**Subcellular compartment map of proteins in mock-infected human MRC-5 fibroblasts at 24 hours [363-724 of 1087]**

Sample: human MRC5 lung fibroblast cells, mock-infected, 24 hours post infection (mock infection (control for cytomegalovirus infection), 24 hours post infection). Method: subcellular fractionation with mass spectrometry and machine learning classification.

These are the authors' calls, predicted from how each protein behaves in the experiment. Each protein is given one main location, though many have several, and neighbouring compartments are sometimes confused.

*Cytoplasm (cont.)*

| gene | protein id | protein | note |
| --- | --- | --- | --- |
| OSTF1 | Q92882 | Osteoclast-stimulating factor 1 |  |
| OTUB1 | Q96FW1 | Ubiquitin thioesterase OTUB1 |  |
| PABPC1 | P11940 | Polyadenylate-binding protein 1 |  |
| PABPC4 | Q13310 | Polyadenylate-binding protein 4 |  |
| PACSIN2 | Q9UNF0 | Protein kinase C and casein kinase substrate in neurons protein 2 |  |
| PAFAH1B1 | P43034 | Platelet-activating factor acetylhydrolase IB subunit beta |  |
| PAICS | P22234 | Bifunctional phosphoribosylaminoimidazole carboxylase/phosphoribosylaminoimidazole succinocarboxamide synthetase |  |
| PAK2 | Q13177 | Serine/threonine-protein kinase PAK 2 |  |
| PALLD | Q8WX93 | Palladin |  |
| PALM | O75781 | Paralemmin-1 | UniProt's location: cell membrane and cell projection |
| PALM2AKAP2 | Q9Y2D5 | PALM2-AKAP2 fusion protein | UniProt's location: apical cell membrane |
| PAPSS2 | O95340 | Bifunctional 3'-phosphoadenosine 5'-phosphosulfate synthase 2 |  |
| PARK7 | Q99497 | Parkinson disease protein 7 |  |
| PARP4 | Q9UKK3 | Protein mono-ADP-ribosyltransferase PARP4 |  |
| PARVA | Q9NVD7 | Alpha-parvin |  |
| PCLO | Q9Y6V0 | Protein piccolo | UniProt's location: presynaptic active zone |
| PDCD10 | Q9BUL8 | Programmed cell death protein 10 |  |
| PDCD5 | O14737 | Programmed cell death protein 5 |  |
| PDCD6IP | Q8WUM4 | Programmed cell death 6-interacting protein |  |
| PDE5A | O76074 | cGMP-specific 3',5'-cyclic phosphodiesterase |  |
| PDLIM1 | O00151 | PDZ and LIM domain protein 1 |  |
| PDLIM2 | Q96JY6 | PDZ and LIM domain protein 2 |  |
| PDLIM5 | Q96HC4 | PDZ and LIM domain protein 5 |  |
| PDLIM7 | Q9NR12 | PDZ and LIM domain protein 7 |  |
| PEA15 | Q15121 | Astrocytic phosphoprotein PEA-15 |  |
| PEBP1 | P30086 | Phosphatidylethanolamine-binding protein 1 |  |
| PFKP | Q01813 | ATP-dependent 6-phosphofructokinase, platelet type |  |
| PFN2 | P35080 | Profilin-2 |  |
| PGAM1 | P18669 | Phosphoglycerate mutase 1 |  |
| PGD | P52209 | 6-phosphogluconate dehydrogenase, decarboxylating |  |
| PGK1 | P00558 | Phosphoglycerate kinase 1 |  |
| PGLS | O95336 | 6-phosphogluconolactonase |  |
| PGM1 | P36871 | Phosphoglucomutase-1 |  |
| PHGDH | O43175 | D-3-phosphoglycerate dehydrogenase |  |
| PHLDA1 | Q8WV24 | Pleckstrin homology-like domain family A member 1 |  |
| PHLDA2 | Q53GA4 | Pleckstrin homology-like domain family A member 2 |  |
| PHPT1 | Q9NRX4 | 14 kDa phosphohistidine phosphatase |  |
| PI4K2A | Q9BTU6 | Phosphatidylinositol 4-kinase type 2-alpha |  |
| PI4KA | P42356 | Phosphatidylinositol 4-kinase alpha |  |
| PITPNB | P48739 | Phosphatidylinositol transfer protein beta isoform | UniProt's location: Golgi and endoplasmic reticulum |
| PKM | P14618 | Pyruvate kinase PKM |  |
| PLCB3 | Q01970 | 1-phosphatidylinositol 4,5-bisphosphate phosphodiesterase beta-3 |  |
| PLCD1 | P51178 | 1-phosphatidylinositol 4,5-bisphosphate phosphodiesterase delta-1 |  |
| PLCD3 | Q8N3E9 | 1-phosphatidylinositol 4,5-bisphosphate phosphodiesterase delta-3 |  |
| PLEKHO2 | Q8TD55 | Pleckstrin homology domain-containing family O member 2 |  |
| PLIN3 | O60664 | Perilipin-3 |  |
| PLS3 | P13797 | Plastin-3 |  |
| PPA1 | Q15181 | Inorganic pyrophosphatase |  |
| PPIA | P62937 | Peptidyl-prolyl cis-trans isomerase A |  |
| PPP1CA | P62136 | Serine/threonine-protein phosphatase PP1-alpha catalytic subunit |  |
| PPP1CB | P62140 | Serine/threonine-protein phosphatase PP1-beta catalytic subunit |  |
| PPP2CA | P67775 | Serine/threonine-protein phosphatase 2A catalytic subunit alpha isoform |  |
| PPP2R1A | P30153 | Serine/threonine-protein phosphatase 2A 65 kDa regulatory subunit A alpha isoform |  |
| PPP3CB | P16298 | Serine/threonine-protein phosphatase 2B catalytic subunit beta isoform |  |
| PRDX1 | Q06830 | Peroxiredoxin-1 |  |
| PRDX2 | P32119 | Peroxiredoxin-2 |  |
| PRDX6 | P30041 | Peroxiredoxin-6 |  |
| PRKAA1 | Q13131 | 5'-AMP-activated protein kinase catalytic subunit alpha-1 |  |
| PRKACA | P17612 | cAMP-dependent protein kinase catalytic subunit alpha |  |
| PRKAR1A | P10644 | cAMP-dependent protein kinase type I-alpha regulatory subunit | UniProt's location: cell membrane |
| PRKAR2A | P13861 | cAMP-dependent protein kinase type II-alpha regulatory subunit |  |
| PRMT1 | Q99873 | Protein arginine N-methyltransferase 1 |  |
| PSAT1 | Q9Y617 | Phosphoserine aminotransferase |  |
| PSMA1 | P25786 | Proteasome subunit alpha type-1 |  |
| PSMA2 | P25787 | Proteasome subunit alpha type-2 |  |
| PSMA3 | P25788 | Proteasome subunit alpha type-3 |  |
| PSMA4 | P25789 | Proteasome subunit alpha type-4 |  |
| PSMA5 | P28066 | Proteasome subunit alpha type-5 |  |
| PSMA6 | P60900 | Proteasome subunit alpha type-6 |  |
| PSMA7 | O14818 | Proteasome subunit alpha type-7 |  |
| PSMB2 | P49721 | Proteasome subunit beta type-2 |  |
| PSMB4 | P28070 | Proteasome subunit beta type-4 |  |
| PSMB5 | P28074 | Proteasome subunit beta type-5 |  |
| PSMB7 | Q99436 | Proteasome subunit beta type-7 |  |
| PSMC1 | P62191 | 26S proteasome regulatory subunit 4 |  |
| PSMC2 | P35998 | 26S proteasome regulatory subunit 7 |  |
| PSMC3 | P17980 | 26S proteasome regulatory subunit 6A |  |
| PSMC4 | P43686 | 26S proteasome regulatory subunit 6B |  |
| PSMC5 | P62195 | 26S proteasome regulatory subunit 8 |  |
| PSMC6 | P62333 | 26S proteasome regulatory subunit 10B |  |
| PSMD1 | Q99460 | 26S proteasome non-ATPase regulatory subunit 1 |  |
| PSMD11 | O00231 | 26S proteasome non-ATPase regulatory subunit 11 |  |
| PSMD2 | Q13200 | 26S proteasome non-ATPase regulatory subunit 2 |  |
| PSMD3 | O43242 | 26S proteasome non-ATPase regulatory subunit 3 |  |
| PSMD5 | Q16401 | 26S proteasome non-ATPase regulatory subunit 5 |  |
| PSMD8 | P48556 | 26S proteasome non-ATPase regulatory subunit 8 |  |
| PSME1 | Q06323 | Proteasome activator complex subunit 1 |  |
| PSME2 | Q9UL46 | Proteasome activator complex subunit 2 |  |
| PSTPIP2 | Q9H939 | Proline-serine-threonine phosphatase-interacting protein 2 |  |
| PTGR1 | Q14914 | Prostaglandin reductase 1 |  |
| PTPA | Q15257 | Serine/threonine-protein phosphatase 2A activator |  |
| PTPN11 | Q06124 | Tyrosine-protein phosphatase non-receptor type 11 |  |
| PTTG1IP | P53801 | Pituitary tumor-transforming gene 1 protein-interacting protein |  |
| PXN | P49023 | Paxillin |  |
| PYGB | P11216 | Glycogen phosphorylase, brain form |  |
| RAB10 | P61026 | Ras-related protein Rab-10 |  |
| RAB12 | Q6IQ22 | Ras-related protein Rab-12 |  |
| RAB14 | P61106 | Ras-related protein Rab-14 |  |
| RAB18 | Q9NP72 | Ras-related protein Rab-18 | UniProt's location: endoplasmic reticulum and Golgi |
| RAB1A | P62820 | Ras-related protein Rab-1A |  |
| RAB22A | Q9UL26 | Ras-related protein Rab-22A |  |
| RAB34 | Q9BZG1 | Ras-related protein Rab-34 |  |
| RAB43 | Q86YS6 | Ras-related protein Rab-43 |  |
| RAB4A | P20338 | Ras-related protein Rab-4A |  |
| RACK1 | P63244 | Small ribosomal subunit protein RACK1 |  |
| RAD23B | P54727 | UV excision repair protein RAD23 homolog B |  |
| RAN | P62826 | GTP-binding nuclear protein Ran |  |
| RANBP1 | P43487 | Ran-specific GTPase-activating protein |  |
| RANGAP1 | P46060 | Ran GTPase-activating protein 1 |  |
| RAP1B | P61224 | Ras-related protein Rap-1b |  |
| RAP1GDS1 | P52306 | Rap1 GTPase-GDP dissociation stimulator 1 |  |
| RARS1 | P54136 | Arginine--tRNA ligase, cytoplasmic |  |
| RDX | P35241 | Radixin |  |
| RETREG3 | Q86VR2 | Reticulophagy regulator 3 | UniProt's location: endoplasmic reticulum |
| RGS19 | P49795 | Regulator of G-protein signaling 19 | UniProt's location: membrane |
| RHEB | Q15382 | GTP-binding protein Rheb |  |
| RHOA | P61586 | Transforming protein RhoA |  |
| RHOC | P08134 | Rho-related GTP-binding protein RhoC | UniProt's location: cell membrane and cleavage furrow |
| RHOG | P84095 | Rho-related GTP-binding protein RhoG | UniProt's location: cell membrane |
| RIN1 | Q13671 | Ras and Rab interactor 1 |  |
| RIPOR1 | Q6ZS17 | Rho family-interacting cell polarization regulator 1 |  |
| RNH1 | P13489 | Ribonuclease inhibitor |  |
| RNPEP | Q9H4A4 | Aminopeptidase B | UniProt's location: secreted |
| ROCK1 | Q13464 | Rho-associated protein kinase 1 |  |
| ROCK2 | O75116 | Rho-associated protein kinase 2 |  |
| RPGRIP1 | Q96KN7 | X-linked retinitis pigmentosa GTPase regulator-interacting protein 1 | UniProt's location: cell projection and cilium |
| RPL38 | P63173 | Large ribosomal subunit protein eL38 |  |
| RPS13 | P62277 | Small ribosomal subunit protein uS15 |  |
| RPS14 | P62263 | Small ribosomal subunit protein uS11 |  |
| RPS16 | P62249 | Small ribosomal subunit protein uS9 |  |
| RPS18 | P62269 | Small ribosomal subunit protein uS13 |  |
| RPS19 | P39019 | Small ribosomal subunit protein eS19 |  |
| RPS20 | P60866 | Small ribosomal subunit protein uS10 |  |
| RPS21 | P63220 | Small ribosomal subunit protein eS21 |  |
| RPS25 | P62851 | Small ribosomal subunit protein eS25 |  |
| RPS27A | P62979 | Ubiquitin-ribosomal protein eS31 fusion protein |  |
| RPS28 | P62857 | Small ribosomal subunit protein eS28 |  |
| RPS3 | P23396 | Small ribosomal subunit protein uS3 |  |
| RPS3A | P61247 | Small ribosomal subunit protein eS1 |  |
| RPS5 | P46782 | Small ribosomal subunit protein uS7 |  |
| RPS9 | P46781 | Small ribosomal subunit protein uS4 |  |
| RPSA | P08865 | Small ribosomal subunit protein uS2 |  |
| RRAGC | Q9HB90 | Ras-related GTP-binding protein C |  |
| RRAS | P10301 | Ras-related protein R-Ras | UniProt's location: cell membrane |
| RTN1 | Q16799 | Reticulon-1 | UniProt's location: endoplasmic reticulum and Golgi |
| RUVBL1 | Q9Y265 | RuvB-like 1 |  |
| RUVBL2 | Q9Y230 | RuvB-like 2 |  |
| S100A10 | P60903 | Protein S100-A10 |  |
| S100A11 | P31949 | Protein S100-A11 |  |
| S100A13 | Q99584 | Protein S100-A13 |  |
| S100A16 | Q96FQ6 | Protein S100-A16 |  |
| S100A6 | P06703 | Protein S100-A6 |  |
| SAR1A | Q9NR31 | Small COPII coat GTPase SAR1A |  |
| SARS1 | P49591 | Serine--tRNA ligase, cytoplasmic |  |
| SBDS | Q9Y3A5 | Ribosome maturation protein SBDS |  |
| SCAMP1 | O15126 | Secretory carrier-associated membrane protein 1 | UniProt's location: Golgi and recycling endosome membrane |
| SCAMP2 | O15127 | Secretory carrier-associated membrane protein 2 | UniProt's location: Golgi and recycling endosome membrane |
| SCAMP3 | O14828 | Secretory carrier-associated membrane protein 3 | UniProt's location: membrane |
| SCFD1 | Q8WVM8 | Sec1 family domain-containing protein 1 |  |
| SCRN1 | Q12765 | Secernin-1 |  |
| SEC13 | P55735 | Protein SEC13 homolog |  |
| SEC23A | Q15436 | Protein transport protein Sec23A |  |
| SEC24D | O94855 | Protein transport protein Sec24D |  |
| SELENBP1 | Q13228 | Methanethiol oxidase |  |
| SERINC1 | Q9NRX5 | Serine incorporator 1 | UniProt's location: endoplasmic reticulum |
| SERINC3 | Q13530 | Serine incorporator 3 |  |
| SFN | P31947 | 14-3-3 protein sigma |  |
| SH2D4A | Q9H788 | SH2 domain-containing protein 4A |  |
| SH3BGRL | O75368 | Adapter SH3BGRL |  |
| SH3BGRL3 | Q9H299 | SH3 domain-binding glutamic acid-rich-like protein 3 |  |
| SH3GLB1 | Q9Y371 | Endophilin-B1 |  |
| SLC12A4 | Q9UP95 | Solute carrier family 12 member 4 | UniProt's location: cell membrane |
| SLC20A1 | Q8WUM9 | Sodium-dependent phosphate transporter 1 | UniProt's location: cell membrane |
| SLC38A2 | Q96QD8 | Sodium-coupled neutral amino acid symporter 2 | UniProt's location: cell membrane |
| SLC39A14 | Q15043 | Metal cation symporter ZIP14 | UniProt's location: cell membrane and apical cell membrane |
| SLC9A7 | Q96T83 | Sodium/hydrogen exchanger 7 | UniProt's location: Golgi and recycling endosome membrane |
| SLK | Q9H2G2 | STE20-like serine/threonine-protein kinase |  |
| SMS | P52788 | Spermine synthase |  |
| SMURF2 | Q9HAU4 | E3 ubiquitin-protein ligase SMURF2 |  |
| SNX1 | Q13596 | Sorting nexin-1 | UniProt's location: endosome membrane and Golgi |
| SNX2 | O60749 | Sorting nexin-2 | UniProt's location: early endosome membrane and cell projection |
| SNX3 | O60493 | Sorting nexin-3 |  |
| SOD1 | P00441 | Superoxide dismutase [Cu-Zn] |  |
| SPART | Q8N0X7 | Spartin |  |
| SRI | P30626 | Sorcin |  |
| SRM | P19623 | Spermidine synthase |  |
| SRP54 | P61011 | Signal recognition particle subunit SRP54 |  |
| ST13 | P50502 | Hsc70-interacting protein |  |
| STAM | Q92783 | Signal transducing adapter molecule 1 |  |
| STAM2 | O75886 | Signal transducing adapter molecule 2 |  |
| STAT1 | P42224 | Signal transducer and activator of transcription 1-alpha/beta |  |
| STIP1 | P31948 | Stress-induced-phosphoprotein 1 |  |
| STK10 | O94804 | Serine/threonine-protein kinase 10 | UniProt's location: cell membrane |
| STK25 | O00506 | Serine/threonine-protein kinase 25 |  |
| STMN2 | Q93045 | Stathmin-2 |  |
| STRAP | Q9Y3F4 | Serine-threonine kinase receptor-associated protein |  |
| STX12 | Q86Y82 | Syntaxin-12 | UniProt's location: endosome membrane and Golgi |
| STX7 | O15400 | Syntaxin-7 | UniProt's location: early endosome membrane |
| SYNGR2 | O43760 | Synaptogyrin-2 |  |
| TAGLN | Q01995 | Transgelin |  |
| TAGLN2 | P37802 | Transgelin-2 |  |
| TALDO1 | P37837 | Transaldolase |  |
| TARS1 | P26639 | Threonine--tRNA ligase 1, cytoplasmic |  |
| TAX1BP1 | Q86VP1 | Tax1-binding protein 1 |  |
| TAX1BP3 | O14907 | Tax1-binding protein 3 |  |
| TBC1D10B | Q4KMP7 | TBC1 domain family member 10B |  |
| TBCA | O75347 | Tubulin-specific chaperone A |  |
| TBCB | Q99426 | Tubulin-folding cofactor B |  |
| TCP1 | P17987 | T-complex protein 1 subunit alpha |  |
| TFRC | P02786 | Transferrin receptor protein 1 | UniProt's location: cell membrane and melanosome |
| TGFB1I1 | O43294 | Transforming growth factor beta-1-induced transcript 1 protein |  |
| TGFBR2 | P37173 | TGF-beta receptor type-2 | UniProt's location: cell membrane and membrane raft |
| TKT | P29401 | Transketolase |  |
| TLN1 | Q9Y490 | Talin-1 |  |
| TMEM63B | Q5T3F8 | Mechanosensitive cation channel TMEM63B | UniProt's location: cell membrane and endoplasmic reticulum |
| TMEM87B | Q96K49 | Transmembrane protein 87B | UniProt's location: Golgi |
| TMSB10 | P63313 | Thymosin beta-10 |  |
| TNFRSF10D | Q9UBN6 | Tumor necrosis factor receptor superfamily member 10D | UniProt's location: membrane |
| TNS3 | Q68CZ2 | Tensin-3 | UniProt's location: cell junction and focal adhesion |
| TOLLIP | Q9H0E2 | Toll-interacting protein |  |
| TOM1 | O60784 | Target of Myb1 membrane trafficking protein |  |
| TOM1L2 | Q6ZVM7 | TOM1-like protein 2 |  |
| TP53I11 | O14683 | Tumor protein p53-inducible protein 11 | UniProt's location: membrane |
| TPD52L2 | O43399 | Tumor protein D54 |  |
| TPI1 | P60174 | Triosephosphate isomerase |  |
| TPM3 | P06753 | Tropomyosin alpha-3 chain |  |
| TPM4 | P67936 | Tropomyosin alpha-4 chain |  |
| TPT1 | P13693 | Translationally-controlled tumor protein |  |
| TRAPPC3 | O43617 | Trafficking protein particle complex subunit 3 | UniProt's location: Golgi and endoplasmic reticulum |
| TRIM23 | P36406 | E3 ubiquitin-protein ligase TRIM23 |  |
| TRIM59 | Q8IWR1 | Tripartite motif-containing protein 59 | UniProt's location: endoplasmic reticulum |
| TRIO | O75962 | Triple functional domain protein |  |
| TSG101 | Q99816 | Tumor susceptibility gene 101 protein |  |
| TSN | Q15631 | Translin |  |
| TSPAN14 | Q8NG11 | Tetraspanin-14 | UniProt's location: cell membrane |
| TSPAN4 | O14817 | Tetraspanin-4 | UniProt's location: cell membrane |
| TUBA1C | Q9BQE3 | Tubulin alpha-1C chain |  |
| TUBB | P07437 | Tubulin beta chain |  |
| TUBB2A | Q13885 | Tubulin beta-2A chain |  |
| TUBB3 | Q13509 | Tubulin beta-3 chain |  |
| TUBB4B | P68371 | Tubulin beta-4B chain |  |
| TUBB6 | Q9BUF5 | Tubulin beta-6 chain |  |
| TWF1 | Q12792 | Twinfilin-1 |  |
| TXN | P10599 | Thioredoxin |  |
| TXNL1 | O43396 | Thioredoxin-like protein 1 |  |
| TXNRD1 | Q16881 | Thioredoxin reductase 1, cytoplasmic |  |
| UBA1 | P22314 | Ubiquitin-like modifier-activating enzyme 1 |  |
| UBE2D3 | P61077 | Ubiquitin-conjugating enzyme E2 D3 | UniProt's location: cell membrane and endosome membrane |
| UBE2L3 | P68036 | Ubiquitin-conjugating enzyme E2 L3 |  |
| UBE2M | P61081 | NEDD8-conjugating enzyme Ubc12 |  |
| UBE2N | P61088 | Ubiquitin-conjugating enzyme E2 N |  |
| UBTD1 | Q9HAC8 | Ubiquitin domain-containing protein 1 |  |
| UCHL1 | P09936 | Ubiquitin carboxyl-terminal hydrolase isozyme L1 |  |
| UCHL3 | P15374 | Ubiquitin carboxyl-terminal hydrolase isozyme L3 |  |
| UFM1 | P61960 | Ubiquitin-fold modifier 1 |  |
| UGDH | O60701 | UDP-glucose 6-dehydrogenase |  |
| UGP2 | Q16851 | UTP--glucose-1-phosphate uridylyltransferase |  |
| USO1 | O60763 | General vesicular transport factor p115 |  |
| USP14 | P54578 | Ubiquitin carboxyl-terminal hydrolase 14 |  |
| USP5 | P45974 | Ubiquitin carboxyl-terminal hydrolase 5 |  |
| VAPB | O95292 | Vesicle-associated membrane protein-associated protein B/C | UniProt's location: endoplasmic reticulum |
| VASP | P50552 | Vasodilator-stimulated phosphoprotein |  |
| VAT1 | Q99536 | Synaptic vesicle membrane protein VAT-1 homolog |  |
| VBP1 | P61758 | Prefoldin subunit 3 |  |
| VCL | P18206 | Vinculin |  |
| VCP | P55072 | Transitional endoplasmic reticulum ATPase |  |
| VIM | P08670 | Vimentin |  |
| VPS13C | Q709C8 | Intermembrane lipid transfer protein VPS13C | UniProt's location: mitochondrion and lipid droplet |
| VPS26A | O75436 | Vacuolar protein sorting-associated protein 26A |  |
| VPS28 | Q9UK41 | Vacuolar protein sorting-associated protein 28 homolog | UniProt's location: cell membrane and late endosome membrane |
| VPS29 | Q9UBQ0 | Vacuolar protein sorting-associated protein 29 |  |
| VPS35 | Q96QK1 | Vacuolar protein sorting-associated protein 35 |  |
| VWA5A | O00534 | von Willebrand factor A domain-containing protein 5A |  |
| WARS1 | P23381 | Tryptophan--tRNA ligase, cytoplasmic |  |
| WASF2 | Q9Y6W5 | Actin-binding protein WASF2 |  |
| WDR1 | O75083 | WD repeat-containing protein 1 |  |
| WDR11 | Q9BZH6 | WD repeat-containing protein 11 |  |
| XPO1 | O14980 | Exportin-1 |  |
| YARS1 | P54577 | Tyrosine--tRNA ligase, cytoplasmic |  |
| YES1 | P07947 | Tyrosine-protein kinase Yes |  |
| YKT6 | O15498 | Synaptobrevin homolog YKT6 |  |
| YWHAB | P31946 | 14-3-3 protein beta/alpha |  |
| YWHAE | P62258 | 14-3-3 protein epsilon |  |
| YWHAG | P61981 | 14-3-3 protein gamma |  |
| YWHAQ | P27348 | 14-3-3 protein theta |  |
| YWHAZ | P63104 | 14-3-3 protein zeta/delta |  |
| ZDHHC2 | Q9UIJ5 | Palmitoyltransferase ZDHHC2 | UniProt's location: postsynaptic density and postsynaptic recycling endosome membrane |
| ZDHHC5 | Q9C0B5 | Palmitoyltransferase ZDHHC5 | UniProt's location: cell membrane and synapse |
| ZYX | Q15942 | Zyxin |  |

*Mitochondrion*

| gene | accession | name | note |
| --- | --- | --- | --- |
| AARS2 | Q5JTZ9 | Alanine--tRNA ligase, mitochondrial |  |
| ABAT | P80404 | 4-aminobutyrate aminotransferase, mitochondrial |  |
| ABCB7 | O75027 | Iron-sulfur clusters transporter ABCB7, mitochondrial |  |
| ABHD11 | Q8NFV4 | sn-1-specific diacylglycerol lipase ABHD11 |  |
| ACAA2 | P42765 | 3-ketoacyl-CoA thiolase, mitochondrial |  |
| ACAD8 | Q9UKU7 | Isobutyryl-CoA dehydrogenase, mitochondrial |  |
| ACAD9 | Q9H845 | Complex I assembly factor ACAD9, mitochondrial |  |
| ACADM | P11310 | Medium-chain specific acyl-CoA dehydrogenase, mitochondrial |  |
| ACADSB | P45954 | Short/branched chain specific acyl-CoA dehydrogenase, mitochondrial |  |
| ACOT13 | Q9NPJ3 | Acyl-coenzyme A thioesterase 13 |  |
| ACOT2 | P49753 | Acyl-coenzyme A thioesterase 2, mitochondrial |  |
| ACOT9 | Q9Y305 | Acyl-coenzyme A thioesterase 9, mitochondrial |  |
| ACSF2 | Q96CM8 | Medium-chain acyl-CoA ligase ACSF2, mitochondrial |  |
| AFG3L2 | Q9Y4W6 | Mitochondrial inner membrane m-AAA protease component AFG3L2 |  |
| AGK | Q53H12 | Acylglycerol kinase, mitochondrial |  |
| AIFM1 | O95831 | Apoptosis-inducing factor 1, mitochondrial |  |
| AK2 | P54819 | Adenylate kinase 2, mitochondrial |  |
| AK3 | Q9UIJ7 | GTP:AMP phosphotransferase AK3, mitochondrial |  |
| ALDH18A1 | P54886 | Delta-1-pyrroline-5-carboxylate synthase |  |
| ALDH1L2 | Q3SY69 | Mitochondrial 10-formyltetrahydrofolate dehydrogenase |  |
| ALDH2 | P05091 | Aldehyde dehydrogenase, mitochondrial |  |
| ALDH4A1 | P30038 | Delta-1-pyrroline-5-carboxylate dehydrogenase, mitochondrial |  |
| ALDH6A1 | Q02252 | Methylmalonate-semialdehyde/malonate-semialdehyde dehydrogenase [acylating], mitochondrial |  |
| ALDH7A1 | P49419 | Alpha-aminoadipic semialdehyde dehydrogenase |  |
| ALDH9A1 | P49189 | 4-trimethylaminobutyraldehyde dehydrogenase | UniProt's location: cytoplasm and cytosol |
| APOO | Q9BUR5 | MICOS complex subunit MIC26 |  |
| ARMC10 | Q8N2F6 | Armadillo repeat-containing protein 10 |  |
| ARMCX3 | Q9UH62 | Armadillo repeat-containing X-linked protein 3 |  |
| ASMTL | O95671 | Probable bifunctional dTTP/UTP pyrophosphatase/methyltransferase protein |  |
| ATAD1 | Q8NBU5 | Outer mitochondrial transmembrane helix translocase |  |
| ATAD3A | Q9NVI7 | ATPase family AAA domain-containing protein 3A |  |
| ATP5F1A | P25705 | ATP synthase F(1) complex subunit alpha, mitochondrial |  |
| ATP5F1B | P06576 | ATP synthase F(1) complex subunit beta, mitochondrial |  |
| ATP5F1C | P36542 | ATP synthase F(1) complex subunit gamma, mitochondrial |  |
| ATP5F1D | P30049 | ATP synthase F(1) complex subunit delta, mitochondrial |  |
| ATP5F1E | P56381 | ATP synthase F(1) complex subunit epsilon, mitochondrial |  |
| ATP5IF1 | Q9UII2 | ATPase inhibitor, mitochondrial |  |
| ATP5MG | O75964 | ATP synthase F(0) complex subunit g, mitochondrial |  |
| ATP5MJ | P56378 | ATP synthase F(0) complex subunit j, mitochondrial |  |
| ATP5MK | Q96IX5 | ATP synthase F(0) complex subunit k, mitochondrial |  |
| ATP5PB | P24539 | ATP synthase peripheral stalk subunit b, mitochondrial |  |
| ATP5PD | O75947 | ATP synthase peripheral stalk subunit d, mitochondrial |  |
| ATP5PF | P18859 | ATP synthase peripheral stalk subunit F6, mitochondrial |  |
| ATP5PO | P48047 | ATP synthase peripheral stalk subunit OSCP, mitochondrial |  |
| ATPAF2 | Q8N5M1 | ATP synthase mitochondrial F1 complex assembly factor 2 |  |
| BAD | Q92934 | Bcl2-associated agonist of cell death |  |
| BANF1 | O75531 | Barrier-to-autointegration factor | UniProt's location: nucleus and chromosome |
| BCAT2 | O15382 | Branched-chain-amino-acid aminotransferase, mitochondrial |  |
| BCKDHA | P12694 | 2-oxoisovalerate dehydrogenase subunit alpha, mitochondrial |  |
| BCKDK | O14874 | Branched-chain alpha-ketoacid dehydrogenase kinase |  |
| BCL2L13 | Q9BXK5 | Bcl-2-like protein 13 |  |
| BCS1L | Q9Y276 | Mitochondrial chaperone BCS1 |  |
| BPHL | Q86WA6 | Serine hydrolase BPHL |  |
| BRWD1 | Q9NSI6 | Bromodomain and WD repeat-containing protein 1 | UniProt's location: cytoplasm and nucleus |
| C1QBP | Q07021 | Complement component 1 Q subcomponent-binding protein, mitochondrial |  |
| C8orf82 | Q6P1X6 | UPF0598 protein C8orf82 |  |
| CARD19 | Q96LW7 | Caspase recruitment domain-containing protein 19 |  |
| CARS2 | Q9HA77 | Probable cysteine--tRNA ligase, mitochondrial |  |
| CCDC127 | Q96BQ5 | Coiled-coil domain-containing protein 127 |  |
| CCDC51 | Q96ER9 | Mitochondrial potassium channel |  |
| CHCHD6 | Q9BRQ6 | MICOS complex subunit MIC25 |  |
| CISD1 | Q9NZ45 | CDGSH iron-sulfur domain-containing protein 1 |  |
| CKAP5 | Q14008 | Cytoskeleton-associated protein 5 | UniProt's location: cytoplasm and cytoskeleton |
| CLPB | Q9H078 | Mitochondrial disaggregase |  |
| CLPP | Q16740 | ATP-dependent Clp protease proteolytic subunit, mitochondrial |  |
| CLPX | O76031 | ATP-dependent clpX-like chaperone, mitochondrial |  |
| COA3 | Q9Y2R0 | Cytochrome c oxidase assembly factor 3 homolog, mitochondrial |  |
| COA4 | Q9NYJ1 | Cytochrome c oxidase assembly factor 4 homolog, mitochondrial |  |
| COA6 | Q5JTJ3 | Cytochrome c oxidase assembly factor 6 homolog |  |
| COQ9 | O75208 | Ubiquinone biosynthesis protein COQ9, mitochondrial |  |
| CORO7 | P57737 | Coronin-7 | UniProt's location: Golgi and cytoplasmic vesicle |
| COX14 | Q96I36 | Cytochrome c oxidase assembly protein COX14 |  |
| COX15 | Q7KZN9 | Heme A synthase COX15 |  |